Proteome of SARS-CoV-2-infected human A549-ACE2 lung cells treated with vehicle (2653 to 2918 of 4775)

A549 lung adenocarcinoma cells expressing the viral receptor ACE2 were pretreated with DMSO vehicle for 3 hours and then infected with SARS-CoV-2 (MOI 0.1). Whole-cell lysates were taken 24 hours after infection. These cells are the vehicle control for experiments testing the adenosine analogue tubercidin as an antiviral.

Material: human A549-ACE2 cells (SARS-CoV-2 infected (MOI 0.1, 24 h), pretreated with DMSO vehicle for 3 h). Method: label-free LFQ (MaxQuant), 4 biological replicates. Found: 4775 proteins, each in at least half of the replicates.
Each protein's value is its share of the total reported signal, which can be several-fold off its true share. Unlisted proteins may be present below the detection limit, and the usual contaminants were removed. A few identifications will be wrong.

SEC23B [Q15437]: 24 ppm; RCL1 [Q9Y2P8]: 24 ppm; MRPS28 [Q9Y2Q9]: 24 ppm; AKAP1 [Q92667]: 24 ppm; PPP1R18 [Q6NYC8]: 24 ppm; ROCK1 [Q13464]: 24 ppm; MYCBP [Q99417]: 24 ppm; SYNJ2BP [P57105]: 24 ppm; FDX1 [P10109]: 24 ppm; TXN2 [Q99757]: 24 ppm; UBE4B [O95155]: 24 ppm; BCAS2 [O75934]: 24 ppm; ELP3 [Q9H9T3]: 24 ppm; GCC2 [Q8IWJ2]: 24 ppm; F11R [Q9Y624]: 24 ppm; ANKRD28 [O15084]: 24 ppm; SIPA1L3 [O60292]: 24 ppm; NRP1 [O14786]: 24 ppm; GATAD2A [Q86YP4]: 24 ppm; KGD4 [P82909]: 24 ppm; VCAN [P13611]: 24 ppm.
RBM22 [Q9NW64]: 24 ppm; MRPS18B [Q9Y676]: 24 ppm; MRPL58 [Q14197]: 24 ppm; PPP1R12C [Q9BZL4]: 24 ppm; NACC1 [Q96RE7]: 24 ppm; SSU72 [Q9NP77]: 24 ppm; TIMM17B [O60830]: 24 ppm; GLYR1 [Q49A26]: 24 ppm; SLAIN2 [Q9P270]: 24 ppm; CPSF1 [Q10570]: 24 ppm; MSTO1 [Q9BUK6]: 24 ppm; MARK2 [Q7KZI7]: 24 ppm; GRIPAP1 [Q4V328]: 24 ppm; PDS5B [Q9NTI5]: 24 ppm; SORBS3 [O60504]: 24 ppm; DNAJC3 [Q13217]: 24 ppm; NDUFB5 [O43674]: 24 ppm; CDK9 [P50750]: 24 ppm; QTRT2 [Q9H974]: 24 ppm; DECR2 [Q9NUI1]: 24 ppm; LSM4 [Q9Y4Z0]: 24 ppm.
TAOK1 [Q7L7X3]: 24 ppm; DUS2 [Q9NX74]: 24 ppm; CCDC86 [Q9H6F5]: 24 ppm; ITGA2 [P17301]: 23 ppm; SAAL1 [Q96ER3]: 23 ppm; MOGS [Q13724]: 23 ppm; MICU2 [Q8IYU8]: 23 ppm; UBQLN4 [Q9NRR5]: 23 ppm; H2AZ2/H2AZ1 [Q71UI9]: 23 ppm, found in 2 of 4; PTPN6 [P29350]: 23 ppm; EXOSC7 [Q15024]: 23 ppm; NELFCD [Q8IXH7]: 23 ppm; RBM34 [P42696]: 23 ppm; PHF3 [Q92576]: 23 ppm; FAHD2A/FAHD2B [Q96GK7]: 23 ppm; CLPP [Q16740]: 23 ppm; EIF4G3 [O43432]: 23 ppm; AARSD1 [Q9BTE6]: 23 ppm; TUBG1/TUBG2 [P23258]: 23 ppm; LXN [Q9BS40]: 23 ppm; WDR33 [Q9C0J8]: 23 ppm.
MAPRE2 [Q15555]: 23 ppm; ADD2 [P35612]: 23 ppm; DHX38 [Q92620]: 23 ppm; GADD45GIP1 [Q8TAE8]: 23 ppm; FNTB [P49356]: 23 ppm; ABRACL [Q9P1F3]: 23 ppm; PKP2 [Q99959]: 23 ppm; CMAS [Q8NFW8]: 23 ppm; CDK2 [P24941]: 23 ppm; STRN3 [Q13033]: 23 ppm; CXCL5 [P42830]: 23 ppm; NEDD1 [Q8NHV4]: 23 ppm; SURF6 [O75683]: 23 ppm; ABI1 [Q8IZP0]: 23 ppm; BICD2 [Q8TD16]: 23 ppm; HACD2 [Q6Y1H2]: 23 ppm; PNO1 [Q9NRX1]: 23 ppm; ELOA [Q14241]: 23 ppm; ARHGEF2 [Q92974]: 23 ppm; NUDT15 [Q9NV35]: 23 ppm; NAA25 [Q14CX7]: 23 ppm.
CTBP1 [Q13363]: 23 ppm; MPG [P29372]: 23 ppm; ABCC4 [O15439]: 23 ppm; ATP6V1D [Q9Y5K8]: 23 ppm; MRPL23 [Q16540]: 23 ppm; ARL6IP4 [Q66PJ3]: 23 ppm; PPIG [Q13427]: 23 ppm; RRM2 [P31350]: 23 ppm; BUD23 [O43709]: 23 ppm; CAB39 [Q9Y376]: 23 ppm; NDUFAB1 [O14561]: 23 ppm; MLYCD [O95822]: 23 ppm; MRPL32 [Q9BYC8]: 23 ppm; GYG1 [P46976]: 23 ppm; GOLIM4 [O00461]: 23 ppm; LUC7L [Q9NQ29]: 23 ppm; GLA [P06280]: 22 ppm; RNF214 [Q8ND24]: 22 ppm; CDKN2AIP [Q9NXV6]: 22 ppm; VMP1 [Q96GC9]: 22 ppm, found in 3 of 4; NDUFB4 [O95168]: 22 ppm.
ASAH1 [Q13510]: 22 ppm; SERF2 [P84101]: 22 ppm; TRMT61A [Q96FX7]: 22 ppm; PPP2CB [P62714]: 22 ppm, found in 3 of 4; MOV10 [Q9HCE1]: 22 ppm; SRGAP1 [Q7Z6B7]: 22 ppm; IKBKG [Q9Y6K9]: 22 ppm; IFT27 [Q9BW83]: 22 ppm; BABAM2 [Q9NXR7]: 22 ppm; SLC25A22 [Q9H936]: 22 ppm; NUP188 [Q5SRE5]: 22 ppm; AKT2 [P31751]: 22 ppm; TXNRD2 [Q9NNW7]: 22 ppm; RMDN3 [Q96TC7]: 22 ppm; PQBP1 [O60828]: 22 ppm; TOX4 [O94842]: 22 ppm; RPP30 [P78346]: 22 ppm; CRKL [P46109]: 22 ppm; GALM [Q96C23]: 22 ppm; SMYD5 [Q6GMV2]: 22 ppm; P4HA2 [O15460]: 22 ppm.
IRF3 [Q14653]: 22 ppm; MRPS34 [P82930]: 22 ppm; LNPK [Q9C0E8]: 22 ppm; ABHD11 [Q8NFV4]: 22 ppm; MLLT11 [Q13015]: 22 ppm; APOO [Q9BUR5]: 22 ppm; ANKLE2 [Q86XL3]: 22 ppm; LEMD3 [Q9Y2U8]: 22 ppm; DDX3Y [O15523]: 22 ppm; PPP4C [P60510]: 22 ppm; DNAJC13 [O75165]: 22 ppm; SUPV3L1 [Q8IYB8]: 22 ppm; GTF3C5 [Q9Y5Q8]: 22 ppm; RBBP9 [O75884]: 22 ppm; TSNAX [Q99598]: 22 ppm; ELOVL5 [Q9NYP7]: 22 ppm; L2HGDH [Q9H9P8]: 22 ppm; MAN2A1 [Q16706]: 22 ppm; DCBLD2 [Q96PD2]: 22 ppm; DHRS4 [Q9BTZ2]: 22 ppm; INPPL1 [O15357]: 22 ppm.
IPO8 [O15397]: 22 ppm; DYNLT1 [P63172]: 22 ppm; CHD1L [Q86WJ1]: 21 ppm; CETN2 [P41208]: 21 ppm; TPD52L1 [Q16890]: 21 ppm; KDSR [Q06136]: 21 ppm; CCDC137 [Q6PK04]: 21 ppm; RIDA [P52758]: 21 ppm; XIAP [P98170]: 21 ppm; HAUS6 [Q7Z4H7]: 21 ppm; GABARAPL2 [P60520]: 21 ppm; CLMN [Q96JQ2]: 21 ppm; PITPNA [Q00169]: 21 ppm; GOSR1 [O95249]: 21 ppm; SCAMP1 [O15126]: 21 ppm; TXNDC9 [O14530]: 21 ppm; CASK [O14936]: 21 ppm; RBM42 [Q9BTD8]: 21 ppm; TMTC3 [Q6ZXV5]: 21 ppm; LRSAM1 [Q6UWE0]: 21 ppm; HMMR [O75330]: 21 ppm.
SZRD1 [Q7Z422]: 21 ppm; TPRKB [Q9Y3C4]: 21 ppm; GINS1 [Q14691]: 21 ppm; MON2 [Q7Z3U7]: 21 ppm; QKI [Q96PU8]: 21 ppm; PURA [Q00577]: 21 ppm, found in 3 of 4; DOCK7 [Q96N67]: 21 ppm; DLG1 [Q12959]: 21 ppm; NUP85 [Q9BW27]: 21 ppm; TBC1D10B [Q4KMP7]: 21 ppm; ALDH1A3 [P47895]: 21 ppm; CYB5R1 [Q9UHQ9]: 21 ppm; VPS33A [Q96AX1]: 21 ppm; SCYL2 [Q6P3W7]: 21 ppm; TBC1D2 [Q9BYX2]: 21 ppm; LZIC [Q8WZA0]: 21 ppm; EXOSC3 [Q9NQT5]: 21 ppm; PHAX [Q9H814]: 21 ppm; NUDCD3 [Q8IVD9]: 21 ppm; GON7 [Q9BXV9]: 21 ppm; CCDC25 [Q86WR0]: 21 ppm.
NELFB [Q8WX92]: 21 ppm; ZNF622 [Q969S3]: 21 ppm; RPF2 [Q9H7B2]: 21 ppm; VAC14 [Q08AM6]: 21 ppm; POGZ [Q7Z3K3]: 21 ppm; NFKB2 [Q00653]: 21 ppm; TAB2 [Q9NYJ8]: 21 ppm; PIGT [Q969N2]: 21 ppm; PRRC2A [P48634]: 21 ppm; SGPL1 [O95470]: 21 ppm; MFAP1 [P55081]: 21 ppm; CSK [P41240]: 21 ppm; ABCF3 [Q9NUQ8]: 21 ppm; NVL [O15381]: 21 ppm; TP53RK [Q96S44]: 21 ppm; STAG2 [Q8N3U4]: 21 ppm; MRPL34 [Q9BQ48]: 21 ppm; SP1 [P08047]: 20 ppm; CD70 [P32970]: 20 ppm; DERL1 [Q9BUN8]: 20 ppm; NCBP3 [Q53F19]: 20 ppm.
CCDC43 [Q96MW1]: 20 ppm; L3HYPDH [Q96EM0]: 20 ppm; PPAT [Q06203]: 20 ppm; PRAG1 [Q86YV5]: 20 ppm; CLCC1 [Q96S66]: 20 ppm; DCUN1D5 [Q9BTE7]: 20 ppm; ZNF428 [Q96B54]: 20 ppm; INA [Q16352]: 20 ppm; SEC24A [O95486]: 20 ppm; DDX50 [Q9BQ39]: 20 ppm; PLCB3 [Q01970]: 20 ppm; ISOC1 [Q96CN7]: 20 ppm; UBR5 [O95071]: 20 ppm; BRK1 [Q8WUW1]: 20 ppm; ARL2BP [Q9Y2Y0]: 20 ppm; LYPLAL1 [Q5VWZ2]: 20 ppm; IMP4 [Q96G21]: 20 ppm; PAPSS1 [O43252]: 20 ppm; NOL11 [Q9H8H0]: 20 ppm; PAPOLA [P51003]: 20 ppm; PPFIBP1 [Q86W92]: 20 ppm.
GTF3C3 [Q9Y5Q9]: 20 ppm; BPNT2 [Q9NX62]: 20 ppm; MRPL48 [Q96GC5]: 20 ppm; AMPD2 [Q01433]: 20 ppm; RHOF [Q9HBH0]: 20 ppm; TRIP10 [Q15642]: 20 ppm; DHX8 [Q14562]: 20 ppm; AAGAB [Q6PD74]: 20 ppm; RBBP6 [Q7Z6E9]: 20 ppm; CLIP2 [Q9UDT6]: 20 ppm; CDK5 [Q00535]: 20 ppm; DDI2 [Q5TDH0]: 20 ppm; GSTZ1 [O43708]: 20 ppm; RSRC2 [Q7L4I2]: 20 ppm; MAGT1 [Q9H0U3]: 20 ppm; MDC1 [Q14676]: 20 ppm; CCDC12 [Q8WUD4]: 20 ppm; NXN [Q6DKJ4]: 20 ppm; MRPS6 [P82932]: 20 ppm; MT-ATP8 [P03928]: 20 ppm, found in 3 of 4; ITSN2 [Q9NZM3]: 20 ppm.
SCRN2 [Q96FV2]: 20 ppm; TMED5 [Q9Y3A6]: 20 ppm; KRR1 [Q13601]: 20 ppm; DCTN6 [O00399]: 20 ppm; LANCL2 [Q9NS86]: 20 ppm; FAT1 [Q14517]: 20 ppm; ANAPC7 [Q9UJX3]: 20 ppm; PPP2R5E [Q16537]: 20 ppm; MPZL1 [O95297]: 20 ppm; AP3M1 [Q9Y2T2]: 20 ppm; TATDN1 [Q6P1N9]: 19 ppm; ZNF512 [Q96ME7]: 19 ppm; PPM1F [P49593]: 19 ppm; EXOC6 [Q8TAG9]: 19 ppm.